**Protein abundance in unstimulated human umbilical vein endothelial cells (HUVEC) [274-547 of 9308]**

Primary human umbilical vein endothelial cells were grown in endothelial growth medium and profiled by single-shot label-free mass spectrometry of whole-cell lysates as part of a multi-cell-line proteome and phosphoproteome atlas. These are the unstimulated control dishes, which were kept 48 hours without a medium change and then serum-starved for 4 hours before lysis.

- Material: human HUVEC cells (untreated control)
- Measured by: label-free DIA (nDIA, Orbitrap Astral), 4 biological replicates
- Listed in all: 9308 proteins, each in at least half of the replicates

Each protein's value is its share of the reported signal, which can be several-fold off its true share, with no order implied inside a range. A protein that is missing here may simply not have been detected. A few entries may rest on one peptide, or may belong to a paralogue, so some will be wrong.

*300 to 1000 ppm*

- ACAT1
- ACAT2
- ACLY
- ACTR2
- ACTR3
- ADH5
- ADSS2
- AK1
- ALDOC
- ANP32B
- ANXA3
- APEX1
- APMAP
- APRT
- ARCN1
- ARPC3
- ATP1A1
- ATP5F1C
- ATP5MK
- ATP5PB
- ATP5PO
- BANF1
- BASP1
- BLMH
- BLVRA
- BLVRB
- BSG
- BZW1
- CACYBP
- CALM1/CALM2/CALM3
- CAND1
- CAP1
- CAPN1
- CAPN2
- CAPZA2
- CAPZB
- CAV1
- CAVIN2
- CCN1
- CCT4
- CCT5
- CCT6B
- CCT7
- CD44
- CD63
- CDC37
- CLTCL1
- CNIH4
- COBL
- COPA
- COPB2
- CORO1B
- COX4I1
- CPNE1
- CSE1L
- CTNNA1
- CTTN
- CYCS
- DBI
- DBN1
- DDB1
- DDOST
- DDX17
- DDX3Y
- DDX5
- DPYSL2
- DPYSL3
- DYNC1H1
- EDF1
- EEF1B2
- EFHD2
- EFTUD2
- EHD3
- EIF3A
- EIF3C
- EIF3G
- EIF4B
- EIF4H
- EIF6
- ERP29
- ERP44
- ESD
- FASN
- FDPS
- FH
- FN1
- FUBP1
- G6PD
- GALK1
- GARS1
- GLO1
- GLOD4
- GLRX3
- GLUD1
- GMPS
- GNAI1
- GNAI2
- GNB2
- GNG12
- GOT2
- H1-2
- H2AZ1/H2AZ2
- H3-7
- HARS1
- HDGF
- HMGB3
- HNRNPDL
- HNRNPH3
- HNRNPL
- HSPA4
- HSPH1
- HYOU1
- IARS1
- IDH2
- IMPDH2
- IPO5
- ITGB1
- JPT1
- KHDRBS1
- KIF5C
- KPNB1
- KRT14
- KRT19
- LAMP2
- LMNB1
- LMNB2
- LRPPRC
- MANF
- MAT2A
- MATR3
- MDH1
- MT-CO2
- MTHFD1
- MVP
- MYH1
- MYOF
- NAMPT
- NAP1L4
- NONO
- NPEPPS
- NQO1
- OTUB1
- PABPC4
- PABPN1
- PAFAH1B2
- PARK7
- PCSK1N
- PDLIM1
- PEA15
- PFDN2
- PGAM1
- PGRMC1
- PHGDH
- PLEC
- PLOD2
- PLS3
- PNP
- PPA1
- PPP1CA
- PPP2R1A
- PPP3R1
- PRDX2
- PRDX4
- PRKCSH
- PRKDC
- PRMT1
- PRMT8
- PSAT1
- PSMA1
- PSMA2
- PSMA4
- PSMA7
- PSMA8
- PSMB1
- PSMB7
- PSMC1
- PSMC3
- PSMC5
- PSMD2
- PSMD4
- PSME1
- PTBP1
- PTGES3
- PYGM
- RAB11B
- RAB5A
- RAB7A
- RAC1
- RACK1
- RAD23B
- RALY
- RAP1B
- RARS1
- RBMX
- RCN1
- RPL10
- RPL10A
- RPL15
- RPL18A
- RPL19
- RPL23
- RPL3
- RPL30
- RPL32
- RPL36
- RPL38
- RPN2
- RPS12
- RPS17
- RPS2
- RPS21
- RPS24
- RPS27L
- RPS3A
- RPS5
- RPS6
- RUVBL1
- RUVBL2
- S100A16
- SAR1B
- SARNP
- SEC31A
- SEPTIN11
- SEPTIN2
- SEPTIN9
- SERBP1
- SERPINE1
- SETSIP
- SH3BGRL
- SH3BGRL3
- SHMT2
- SLC25A3
- SNCA
- SND1
- SNRPA
- SNRPD2
- SNRPE
- SPTAN1
- SRM
- SRP9
- SRSF1
- SRSF2
- SRSF4
- SRSF7
- SSB
- ST13
- SYNCRIP
- TAF15
- TAGLN
- TAGLN3
- TBCA
- TCP1
- THBS1
- TLN1
- TMCO1
- TMED9
- TOP1MT
- TTPA
- TUBB3
- UBA1
- UBE2I
- UBE2V1
- UGDH
- UGP2
- UQCR10
- USP14
- VAPA
- VDAC3
- WARS1
- WDR1
- XRCC5
- YWHAG
- YWHAH
- YWHAQ